Protein composition of cisternal cerebrospinal fluid from normotensive Wistar Kyoto rats

Cerebrospinal fluid was drawn from the cisterna magna of anaesthetised male Wistar Kyoto rats aged about one year. These rats are the standard normotensive reference strain for spontaneously hypertensive rats. Samples with visible blood were excluded. Proteins were run briefly into a gel, digested and measured by LC-MS/MS, with relative abundance estimated from spectral counts as a share of the total.

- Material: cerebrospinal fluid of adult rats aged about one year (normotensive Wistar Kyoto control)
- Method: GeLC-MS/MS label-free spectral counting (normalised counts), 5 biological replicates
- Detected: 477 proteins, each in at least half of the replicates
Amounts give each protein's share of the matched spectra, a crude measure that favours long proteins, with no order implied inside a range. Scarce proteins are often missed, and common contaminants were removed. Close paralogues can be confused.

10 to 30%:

| gene | name |
| --- | --- |
| Alb | Albumin |

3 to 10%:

| gene | protein |
| --- | --- |
| C3/Alpl | Complement C3 |
| Tf | Serotransferrin |

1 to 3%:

| gene | protein name |
| --- | --- |
| A1m | Alpha-1-macroglobulin |
| Agt | Angiotensinogen |
| Apoe | Apolipoprotein E |
| C4 | Complement C4 |
| Cfh | Complement factor H |
| Clu | Clusterin |
| Cp/Heph | Ceruloplasmin |
| Cst3 | Cystatin-C |
| Enpp2 | Autotaxin |
| Fn1 | Fibronectin |
| Gc | Vitamin D-binding protein |
| Hpx | Hemopexin |
| LOC367586 | LOC367586 protein |
| Mug1 | Murinoglobulin-1 |
| Ptgds | Prostaglandin-H2 D-isomerase |
| Serpina1 | Alpha-1-antiproteinase |
| Serpina3l | Serine protease inhibitor A3L |
| Sparcl1 | SPARC-like protein 1 |
| Ttr | Transthyretin |

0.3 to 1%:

| gene | protein name |
| --- | --- |
| A0A1K0H3R5 |  |
| A1i3 | Alpha-1-inhibitor 3 |
| A2m | Alpha-2-macroglobulin |
| Afm | Afamin |
| Ahsg | Alpha-2-HS-glycoprotein |
| Aplp1 | Amyloid beta precursor like protein 1 |
| Apoa4 | Apolipoprotein A-IV |
| Apoh | Beta-2-glycoprotein 1 |
| App | Amyloid-beta precursor protein |
| Cfb |  |
| Chl1 | Neural cell adhesion molecule L1-like protein |
| Cntn1 | Contactin-1 |
| Cntn2 | Contactin-2 |
| Ctsa | Carboxypeptidase |
| Ctsb | Cathepsin B |
| Ctss | Cathepsin S |
| Dkk3 | Dickkopf-related protein 3 |
| Fbln1 | Fibulin-1 |
| Fetub | Fetuin-B |
| Gsn | Gelsolin |
| Hexb | Beta-hexosaminidase subunit beta |
| Hp | Haptoglobin |
| Hrg | Histidine-rich glycoprotein |
| Igfbp2 | Insulin-like growth factor-binding protein 2 |
| Igh-1a | Ig gamma-2B chain C region |
| Inhca | Inhibitor of carbonic anhydrase |
| Insrr | Insulin receptor-related protein |
| Kng1l1 | T-kininogen 2 |
| LOC500183 | LOC500183 protein |
| Lyz1/Lyz2 | Lysozyme C-1 |
| Ncam1 | Neural cell adhesion molecule 1 |
| Nrcam | Neuronal cell adhesion molecule |
| Orm1 | Alpha-1-acid glycoprotein |
| P20767 | Ig lambda-2 chain C region |
| Plg | Plasminogen |
| Scg3 | Secretogranin-3 |
| Serpina3k | Serine protease inhibitor A3K |
| Serpina3n | Serine protease inhibitor A3N |
| Serpinc1 | Serpin family C member 1 |
| Serping1 | Plasma protease C1 inhibitor |

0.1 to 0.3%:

| gene | protein |
| --- | --- |
| Actg1/Actb | Actin, cytoplasmic 2 |
| Aldoa | Fructose-bisphosphate aldolase A |
| Apoa1 | Apolipoprotein A-I |
| Apod | Apolipoprotein D |
| Atrn | Attractin |
| B2m | Beta-2-microglobulin |
| Bcan | Brevican core protein |
| C1qc | Complement C1q subcomponent subunit C |
| C1s | Complement C1s |
| C2 | Complement C2 |
| Ca1 | Carbonic anhydrase 1 |
| Ces1c | Carboxylesterase 1C |
| Cfi | Complement factor I |
| Chga | Chromogranin-A |
| Chgb | Secretogranin-1 |
| Ckb | Creatine kinase B-type |
| Ckm | Creatine kinase M-type |
| Col1a1 | Collagen alpha-1(I) chain |
| Cpe | Carboxypeptidase E |
| Cpq | Carboxypeptidase Q |
| Crtac1 | Cartilage acidic protein 1 |
| Ctsl | Procathepsin L |
| Ctsz | Cathepsin Z |
| Dag1 | Dystroglycan 1 |
| Ecm1 | Extracellular matrix protein 1 |
| Efemp1 | EGF-containing fibulin-like extracellular matrix protein 1 |
| Eno3 | Beta-enolase |
| F12 | Coagulation factor XII |
| F2 | Prothrombin |
| F5 | Coagulation factor V |
| Fga | Fibrinogen alpha chain |
| Fgb | Fibrinogen beta chain |
| Fgg | Fibrinogen gamma chain |
| Fstl1 | Follistatin-related protein 1 |
| Got1 | Aspartate aminotransferase, cytoplasmic |
| Igfbp3 | Insulin-like growth factor-binding protein 3 |
| Igfbp6 | Insulin-like growth factor-binding protein 6 |
| Igfbp7 | Insulin-like growth factor-binding protein 7 |
| Ighg | Ig gamma-1 chain C region |
| Ighm | Immunoglobulin heavy constant epsilon |
| Igsf1 | Immunoglobulin superfamily member 1 |
| Itih3 | Inter-alpha-trypsin inhibitor heavy chain H3 |
| Kng1 |  |
| Lgals3bp | Galectin-3-binding protein |
| Lsamp | Limbic system-associated membrane protein |
| Lum | Lumican |
| Mfge8 | Lactadherin |
| Mup5 | Major urinary protein |
| Nell2 | Protein kinase C-binding protein NELL2 |
| Npc2 | NPC intracellular cholesterol transporter 2 |
| Nptx1 | Neuronal pentraxin-1 |
| Nucb1 | Nucleobindin-1 |
| Ogn | Mimecan |
| P01836 | Ig kappa chain C region, A allele |
| P11517 | Hemoglobin subunit beta-2 |
| Pcsk1n | ProSAAS |
| Pkm | Pyruvate kinase PKM |
| Pla2g7 | Platelet-activating factor acetylhydrolase |
| Prnp | Major prion protein |
| Psap | Prosaposin |
| Rbp4 | Retinol-binding protein 4 |
| Reln | Reelin |
| Rnase4 | Ribonuclease 4 |
| Sema7a | Semaphorin-7A |
| Serpina6 | Corticosteroid-binding globulin |
| Serpinf1 | Serine (Or cysteine) peptidase inhibitor, clade F, member 1 |
| Sod1 | Superoxide dismutase [Cu-Zn] |
| Sod3 | Extracellular superoxide dismutase [Cu-Zn] |
| Sparc | SPARC |
| Timp2 | Metalloproteinase inhibitor 2 |
| Tpi1 | Triosephosphate isomerase |
| Vtn | Vitronectin |

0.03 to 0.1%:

| gene | protein |
| --- | --- |
| A0A8I5Y6S4 |  |
| A0A8I6AQ74 |  |
| AABR07034730.2 | Ig-like domain-containing protein |
| AABR07051678.1 | Ig-like domain-containing protein |
| AABR07061001.1 | Ig-like domain-containing protein |
| Aebp1 | Adipocyte enhancer-binding protein 1 |
| Alcam | CD166 antigen |
| Aldoc/Aldob | Fructose-bisphosphate aldolase C |
| Ambp | Protein AMBP |
| Aplp2 | Amyloid beta precursor like protein 2 |
| Atp6ap1 | V-type proton ATPase subunit S1 |
| Azgp1 | Zinc-alpha-2-glycoprotein |
| B4gat1 | Beta-1,4-glucuronyltransferase 1 |
| Btd | Biotinidase |
| C1qa | Complement C1q subcomponent subunit A |
| C1qb | Complement C1q subcomponent subunit B |
| C1rl | Complement C1r subcomponent-like protein |
| C4a |  |
| C5 | Complement C5 |
| C7 |  |
| C9 | Complement component C9 |
| Ca2 | Carbonic anhydrase 2 |
| Ca3 | Carbonic anhydrase 3 |
| Cacna2d1 | Voltage-dependent calcium channel subunit alpha-2/delta-1 |
| Cadm3 | Cell adhesion molecule 3 |
| Cadm4 | Cell adhesion molecule 4 |
| Calr | Calreticulin |
| Ccn3 | CCN family member 3 |
| Cd59 | CD59 glycoprotein |
| Cdh13 | Cadherin-13 |
| Cdh2 | Cadherin-2 |
| Cdh5 | Cadherin-5 |
| Cfd | Complement factor D |
| Clstn1 | Calsyntenin-1 |
| Coch | Cochlin |
| Col1a2 | Collagen alpha-2(I) chain |
| Col3a1 | Collagen alpha-1(III) chain |
| Cpb2 | Carboxypeptidase B2 |
| Crp | C-reactive protein |
| Csf1r | Tyrosine-protein kinase receptor |
| Ctsd | Cathepsin D |
| Cux1 | Homeobox protein cut-like 1 |
| D3ZC54 |  |
| Dpp7 | Dipeptidyl peptidase 2 |
| Eno1 | Alpha-enolase |
| ENSRNOG00000062915 | Ig-like domain-containing protein |
| ENSRNOG00000063148 | Ig-like domain-containing protein |
| ENSRNOG00000065855 | Ig-like domain-containing protein |
| ENSRNOG00000066380 | Ig-like domain-containing protein |
| ENSRNOG00000067897 | Ig-like domain-containing protein |
| ENSRNOG00000068908 | Ig-like domain-containing protein |
| ENSRNOG00000071026 | Ig-like domain-containing protein |
| Epha4 | Receptor protein-tyrosine kinase |
| Fam3c | Protein FAM3C |
| Gapdh | Glyceraldehyde-3-phosphate dehydrogenase |
| Gm2a | GM2 activator protein |
| Gpr37 | Prosaposin receptor GPR37 |
| Gpx3/Gpx6 | Glutathione peroxidase 3 |
| Gstm2 | Glutathione S-transferase Mu 2 |
| Gstp1 | Glutathione S-transferase P |
| Hba-a2 | Globin c2 |
| Hrgl1 | Histidine-rich glycoprotein |
| Hspa8/Hspa2/Hspa1l/… | Heat shock cognate 71 kDa protein |
| Hspg2 | Basement membrane-specific heparan sulfate proteoglycan core protein |
| Icoslg | Inducible T-cell co-stimulator ligand |
| Igf2 | Insulin-like growth factor 2 |
| Igfals | Insulin-like growth factor-binding protein complex acid labile subunit |
| Igg-2a | IgG-2a protein |
| Igh-6 | Igh-6 protein |
| Il1rap | Interleukin-1 receptor accessory protein |
| Itgbl1 | Integrin beta-like protein 1 |
| Itih1 | Inter-alpha-trypsin inhibitor heavy chain H1 |
| Itih2 | Inter-alpha-trypsin inhibitor heavy chain 2 |
| Itih4 | Inter-alpha-trypsin inhibitor heavy chain 4 |
| Kng2l1 | Kng2 protein |
| Lamb2 | Laminin subunit beta-2 |
| Ldha | L-lactate dehydrogenase A chain |
| Ldhb | L-lactate dehydrogenase B chain |
| Lgmn | Legumain |
| Lman2 | Lectin, mannose-binding 2 |
| LOC100912012 |  |
| Lrg1 | Leucine-rich alpha-2-glycoprotein 1 |
| Masp1 | Mannan-binding lectin serine protease 1 |
| Mb | Myoglobin |
| Mbp | Myelin basic protein |
| Mdh1 | Malate dehydrogenase, cytoplasmic |
| Mmp2 | 72 kDa type IV collagenase |
| Myoc | Myocilin |
| Nbl1 | Neuroblastoma suppressor of tumorigenicity 1 |
| Ncam2 | Neural cell adhesion molecule 2 |
| Ncan | Neurocan core protein |
| Negr1 | Neuronal growth regulator 1 |
| Neo1 | Neogenin |
| Nfasc | Neurofascin |
| Nptxr | Neuronal pentraxin receptor |
| Nrxn3 | Neurexin 3 |
| Ntm | Neurotrimin |
| O62937 | Mature alpha chain of MHC class Ib protein |
| Omg | Oligodendrocyte-myelin glycoprotein |
| Opcml | Opioid-binding protein/cell adhesion molecule |
| P01805 | Ig heavy chain V region IR2 |
| P01835 | Ig kappa chain C region, B allele |
| Pam | Peptidylglycine alpha-amidating monooxygenase |
| Pcolce | Procollagen C-endopeptidase enhancer 1 |
| Pgk1 | Phosphoglycerate kinase 1 |
| Pglyrp2 | Peptidoglycan recognition protein 2 |
| Plp1 | Myelin proteolipid protein |
| Pltp | Phospholipid transfer protein |
| Plxnb2 | Plexin B2 |
| Ptprz1 | Receptor-type tyrosine-protein phosphatase zeta |
| Selenop | Selenoprotein P |
| Serpina4 | Serpin family A member 4 |
| Serpinf2 | RCG33981, isoform CRA_a |
| Serpini1 | Neuroserpin |
| Sez6l | Seizure 6-like protein |
| Sort1 | Sortilin |
| Spp1 | Osteopontin |
| Tcn2 | Transcobalamin-2 |
| Tpp1 | Tripeptidyl-peptidase 1 |
| Vstm2a | V-set and transmembrane domain containing 2A |
| Wfikkn1 | WAP, Kazal, immunoglobulin, Kunitz and NTR domain-containing protein 1 |

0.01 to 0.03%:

| gene | protein |
| --- | --- |
| A0A8I5ZM48 |  |
| A0A8I6A9G4 |  |
| A0A8I6AIU4 |  |
| AABR07034736.1 | Ig-like domain-containing protein |
| AABR07065814.2 | Ig-like domain-containing protein |
| Ace | Angiotensin-converting enzyme |
| Ache | Acetylcholinesterase |
| Actc1/Acta2/Actg2 | Actin, alpha cardiac muscle 1 |
| Adamts1 | A disintegrin and metalloproteinase with thrombospondin motifs 1 |
| Anxa2 | Annexin A2 |
| Anxa5 | Annexin A5 |
| Apcs | Serum amyloid P-component |
| Arsb | Arylsulfatase B |
| Asah2 | Neutral ceramidase |
| Atp1a1/Atp4a | Sodium/potassium-transporting ATPase subunit alpha-1 |
| C6 | Complement component C6 |
| C8a | Complement C8 alpha chain |
| Cadm1 | Cell adhesion molecule 1 |
| Cant1 | Soluble calcium-activated nucleotidase 1 |
| Cd44 | CD44 antigen |
| Celsr2 | Cadherin, EGF LAG seven-pass G-type receptor 2 |
| Cfhr1 | Complement component factor h-like 1 |
| Cfhr2l1 | Cfh protein |
| Clstn3 | Calsyntenin-3 |
| Col18a1 | Collagen type XVIII alpha 1 chain |
| Col6a3 | Collagen alpha-3(VI) chain |
| Cst6 |  |
| Ctsh | Pro-cathepsin H |
| D3ZPL2 |  |
| Dpp4 | Dipeptidyl peptidase 4 |
| Eef1a1 | Elongation factor 1-alpha 1 |
| Efemp2 | EGF containing fibulin extracellular matrix protein 2 |
| Eno2 | Gamma-enolase |
| Enpp5 | Ectonucleotide pyrophosphatase/phosphodiesterase family member 5 |
| ENSRNOG00000063329 | Ig-like domain-containing protein |
| ENSRNOG00000064041 | Ig-like domain-containing protein |
| ENSRNOG00000064930 | Ig-like domain-containing protein |
| ENSRNOG00000065283 | Ig-like domain-containing protein |
| ENSRNOG00000065670 | Ig-like domain-containing protein |
| ENSRNOG00000067894 | Ig-like domain-containing protein |
| ENSRNOG00000068381 | Ig-like domain-containing protein |
| ENSRNOG00000068499 | Ig-like domain-containing protein |
| ENSRNOG00000070159 | Ig-like domain-containing protein |
| ENSRNOG00000070192 | Ig-like domain-containing protein |
| ENSRNOG00000070415 | Ig-like domain-containing protein |
| Epdr1 | Mammalian ependymin-related protein 1 |
| Esco2 |  |
| Extl2 | Exostosin-like 2 |
| Fam20c | FAM20C |
| Fcn1 | Ficolin-1 |
| Fth1 | Ferritin heavy chain |
| Gaa | Lysosomal alpha-glucosidase |
| Gas6 | Growth arrest-specific protein 6 |
| Gba | Glucosylceramidase |
| Gda | Guanine deaminase |
| Ggh | Gamma-glutamyl hydrolase |
| Glul | Glutamine synthetase |
| Golm1 | Golgi membrane protein 1 |
| Gpld1 | Phosphatidylinositol-glycan-specific phospholipase D |
| Gsta3/Gsta2/Gsta1 | Glutathione S-transferase alpha-3 |
| Hba-a3 | Hemoglobin alpha, adult chain 3 |
| Hbb | Hemoglobin subunit beta-1 |
| Hbb-b1 | Globin a1 |
| Heg1 | Heart development protein with EGF-like domains 1 |
| Hsp90b1 | Endoplasmin |
| Igfbp5 | Insulin-like growth factor-binding protein 5 |
| Lamc1 | Laminin subunit gamma-1 |
| Lamp1 | Lysosome-associated membrane glycoprotein 1 |
| Ldlr | Low-density lipoprotein receptor |
| Lgals5/Lgals9 | Galectin-5 |
| Lrp1 | Prolow-density lipoprotein receptor-related protein 1 |
| Lrrc4b | Leucine-rich repeat-containing protein 4B |
| Lrrn1 | Leucine-rich repeat neuronal protein 1 |
| Ly6h | DNA topoisomerase I mitochondrial |
| Mag | Myelin-associated glycoprotein |
| Man1a1 | alpha-1,2-Mannosidase |
| Man2a2 | Alpha-mannosidase |
| Man2b2 | Alpha-mannosidase |
| Mgp | Matrix Gla protein |
| Minpp1 | Multiple inositol polyphosphate phosphatase 1 |
| Mmrn2 | Multimerin 2 |
| Mrc1 | Macrophage mannose receptor 1 |
| Mrc2 | C-type mannose receptor 2 |
| Mug6 | C3 and PZP-like, alpha-2-macroglobulin domain containing 8 |
| Nid1 | Nidogen-1 |
| Nid2 | Nidogen-2 |
| Nme1/Nme2 | Nucleoside diphosphate kinase A |
| Nrxn1 | Neurexin-1 |
| Olfml2a | Olfactomedin-like 2A |
| P20762 | Ig gamma-2C chain C region |
| Park7 | Parkinson disease protein 7 homolog |
| Pebp1 | Phosphatidylethanolamine-binding protein 1 |
| Pgam2 | Phosphoglycerate mutase 2 |
| Plxdc2 | Plexin domain containing 2 |
| Pnp | Purine nucleoside phosphorylase |
| Ppia | Peptidyl-prolyl cis-trans isomerase A |
| Ppic | Peptidyl-prolyl cis-trans isomerase |
| Prdx6 | Peroxiredoxin-6 |
| Pros1 | Vitamin K-dependent protein S |
| Ptprd | protein-tyrosine-phosphatase |
| Ptprs | Receptor-type tyrosine-protein phosphatase S |
| Pvalb | Parvalbumin alpha |
| Q71DI1 | Dermcidin |
| Qsox1 | Sulfhydryl oxidase 1 |
| Rnaset2 | Ribonuclease T2 |
| Scg2 | Secretogranin-2 |
| Sdf4 | 45 kDa calcium-binding protein |
| Serpina3m | Serine protease inhibitor A3M |
| Serpind1 | Heparin cofactor 2 |
| Sez6 | Seizure related 6 homolog |
| Smpdl3a | Cyclic GMP-AMP phosphodiesterase SMPDL3A |
| Spock2 | SPARC/osteonectin, cwcv and kazal like domains proteoglycan 2 |
| Spon1 | Spondin-1 |
| Tgfbi | Transforming growth factor-beta-induced protein ig-h3 |
| Thy1 | Thy-1 membrane glycoprotein |
| Timp1 | Metalloproteinase inhibitor 1 |
| Tkt | Transketolase |
| Trem2 | Triggering receptor expressed on myeloid cells 2 |
| Ubc/Ubb/Rps27a/… | Polyubiquitin-C |
| Vcan | Versican core protein |
| Vgf | Neurosecretory protein VGF |
| Vstm2b | V-set and transmembrane domain-containing protein 2B |
| Wfdc1 | WAP four-disulfide core domain protein 1 |
| Ywhag | 14-3-3 protein gamma |
| Ywhaz/Ywhaq/Ywhah/… | 14-3-3 protein zeta/delta |

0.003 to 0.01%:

| gene name | protein name |
| --- | --- |
| Agrn | Agrin |
| Akr1b1 | Aldo-keto reductase family 1 member B1 |
| Amy1a | Alpha-amylase |
| Ang2 |  |
| Blvrb | Flavin reductase (NADPH) |
| C8g | Complement C8 gamma chain |
| Cbln1 | Cerebellin-1 |
| Cbln3 | Cerebellin 3 precursor |
| Ccn2 | CCN family member 2 |
| Cd200 | OX-2 membrane glycoprotein |
| Cd248 | Endosialin |
| Cd48 | CD48 antigen |
| Cd84 | CD84 molecule |
| Cd9 | CD9 antigen |
| Cfl2 | Cofilin 2 |
| Cfp |  |
| Chi3l1 | Chitinase-3-like protein 1 |
| Col6a1 | Collagen type VI alpha 1 chain |
| Colec12 | Collectin-12 |
| Cspg4 | Chondroitin sulfate proteoglycan 4 |
| Ctsc | Dipeptidyl peptidase 1 |
| Cycs | Cytochrome c, somatic |
| Dner | Delta and Notch-like epidermal growth factor-related receptor |
| Eea1 | Early endosome antigen 1 |
| Egfr | Receptor protein-tyrosine kinase |
| ENSRNOG00000063340 | Ig-like domain-containing protein |
| ENSRNOG00000064490 | Ig-like domain-containing protein |
| ENSRNOG00000064886 | Ig-like domain-containing protein |
| ENSRNOG00000065191 | Ig-like domain-containing protein |
| ENSRNOG00000066406 | Ig-like domain-containing protein |
| F13b | Coagulation factor XIII B chain |
| F9 | Coagulation factor IX |
| Fgfr2 | Fibroblast growth factor receptor |
| Fmod | Fibromodulin |
| Frrs1l | DOMON domain-containing protein FRRS1L |
| Fuca1 | Tissue alpha-L-fucosidase |
| Galns | N-acetylgalactosamine-6-sulfatase |
| Galnt2 | Polypeptide N-acetylgalactosaminyltransferase |
| Gdi1/Gdi2 | Rab GDP dissociation inhibitor alpha |
| Gnas | Neuroendocrine secretory protein 55 |
| Gstm7/Gstm4 | Glutathione S-transferase Mu 7 |
| Hexa | Beta-hexosaminidase subunit alpha |
| Hist3h2bb | Histone H2B |
| Hspa5 | Endoplasmic reticulum chaperone BiP |
| Igfbp4 | Insulin-like growth factor-binding protein 4 |
| Islr | Immunoglobulin superfamily containing leucine-rich repeat protein |
| Klkb1 | Plasma kallikrein |
| Lama2 | Laminin subunit alpha 2 |
| Lfng | Beta-1,3-N-acetylglucosaminyltransferase lunatic fringe |
| Lrrc63 | Leucine-rich repeat-containing protein 63 |
| Man2b1 | Alpha-mannosidase |
| Mxra8 | Matrix remodeling-associated protein 8 |
| Pdxk | Pyridoxal kinase |
| Plod3 | Multifunctional procollagen lysine hydroxylase and glycosyltransferase LH3 |
| Pon1 | Serum paraoxonase/arylesterase 1 |
| Ppt1 | Palmitoyl-protein thioesterase 1 |
| Prdx2 | Peroxiredoxin-2 |
| Prg4 | Proteoglycan 4 |
| Prrt3 | Proline-rich transmembrane protein 3 |
| Ptprg | Protein-tyrosine-phosphatase |
| Pygm/Pygb | Glycogen phosphorylase, muscle form |
| Rarres2 | Retinoic acid receptor responder protein 2 |
| Rwdd4 |  |
| Scg5 | Neuroendocrine protein 7B2 |
| Selenbp1 | Methanethiol oxidase |
| Sema4b | Semaphorin 4B |
| Serpina10 | Protein Z-dependent protease inhibitor |
| Sez6l2 | Seizure 6-like protein 2 |
| Slitrk1 | SLIT and NTRK-like family, member 1 |
| Spock1 | Sparc/osteonectin, cwcv and kazal like domains proteoglycan 1 |
| Sptbn5 | Spectrin, beta, non-erythrocytic 5 |
| Susd5 | Sushi domain containing 5 |
| Tnxb | Tenascin XB |
| Tyro3 | Tyrosine-protein kinase receptor TYRO3 |
| Vasn | Vasorin |
| Vwf | von Willebrand factor |

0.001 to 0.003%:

| gene | description |
| --- | --- |
| A0A8I5Y7P7 |  |
| B2RYW6 | Ig-like domain-containing protein |
| Cd300le | Cd300 molecule-like family member D |
| Cdh6 | Cadherin-6 |
| Cgref1 | Cell growth regulator with EF hand domain protein 1 |
| Cntfr | Ciliary neurotrophic factor receptor subunit alpha |
| Dpysl2 | Dihydropyrimidinase-related protein 2 |
| Fhl1 | Four and a half LIM domains protein 1 |
| H4c2 | Histone H4 |
| Igfbp1 | Insulin-like growth factor-binding protein 1 |
| Lcat | Phosphatidylcholine-sterol acyltransferase |
| Loxl3 | Lysyl oxidase homolog |
| Npepps | Aminopeptidase |
| Olfm1 | Noelin |
| Ptn | Pleiotrophin |
| RT1-Ulv1 | MHC class Ib, RT1-Ulv1 |
| Sema3g | Semaphorin 3G |
| Sema6d | Semaphorin-6D |
| Tgfb2 | Transforming growth factor beta-2 proprotein |
| Tuba4a/Tuba8/Tuba3a/… | Tubulin alpha-4A chain |
| Vcam1 | Vascular cell adhesion protein 1 |

The values are shares of the total spectral counts, not absolute amounts. Much of the protein comes from blood plasma, led by albumin, serotransferrin, complement C3 and several protease inhibitors. Brain-derived CSF proteins such as prostaglandin-H2 D-isomerase (beta-trace), cystatin C, autotaxin and the choroid plexus product transthyretin also rank high. Hemoglobin alpha is detected at a modest level, which may point to some blood carry-over even in visually clear samples.